# Neurospora crassa NCU00137 (SsDNA binding protein)

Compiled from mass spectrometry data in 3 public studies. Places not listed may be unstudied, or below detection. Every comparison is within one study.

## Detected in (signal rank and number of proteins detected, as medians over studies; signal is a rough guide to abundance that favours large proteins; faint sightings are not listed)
- cultured cells [no. 580 of 3200 (2 studies, 570 to 580)]
- conidia [no. 710 of 3600 (1 study)]
- mycelium [no. 1100 of 3600 (1 study)]